== Arabidopsis thaliana AGO1 (Protein argonaute 1) [O04379] ==

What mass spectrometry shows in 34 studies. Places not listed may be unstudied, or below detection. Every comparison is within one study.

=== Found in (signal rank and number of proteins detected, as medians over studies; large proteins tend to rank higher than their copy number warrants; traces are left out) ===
seed | no. 860 of 7800 (1 study)
embryo | no. 430 of 1900 (1 study)
mature pollen | no. 780 of 3700 (1 study)
root | no. 1100 of 5700 (6 studies, 830 to 1900)
cultured cells | no. 1600 of 5100 (2 studies, 970 to 2300)
leaf | no. 1400 of 3200 (4 studies, 1200 to 2100)
shoot | no. 2000 of 5200 (4 studies, 740 to 2100)
whole plant | no. 2100 of 4600 (5 studies, 760 to 5900)
seedling | no. 2100 of 4900 (13 studies, middle half 1500 to 2500)
leaf epidermis | no. 2500 of 3700 (1 study)

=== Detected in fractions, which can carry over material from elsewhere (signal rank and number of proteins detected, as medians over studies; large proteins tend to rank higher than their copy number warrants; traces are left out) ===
inflorescence, nuclei-enriched extract | no. 440 of 3200 (1 study)
seed, polysomes | no. 630 of 5300 (1 study)
seed, monosomes | no. 1200 of 6300 (1 study)

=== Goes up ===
phosphate vs phosphate-starved — Arabidopsis thaliana suspension cell cultures — 1.5x (n=4)

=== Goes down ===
imbibed (48 h) vs after-ripened seeds, monosomal fraction — seeds of Arabidopsis thaliana accession Col-0 — 2.5x (n=3)
imbibed (48 h) vs freshly harvested seeds, polysomal fraction — seeds of Arabidopsis thaliana accession Col-0 — 3.6x (n=3)
imbibed (48 h) vs after-ripened seeds, monosomal fraction — seeds of Arabidopsis thaliana accession Cvi-0 — 2.3x (n=3)
96 h white light vs 0 h (etiolated) — whole seedlings of Arabidopsis thaliana Col-0 grown 3 days in the dark — 1.5x (n=3)
nitrogen starvation vs control with nitrogen, in atg7 knockout — Arabidopsis thaliana plants — 3x (n=4)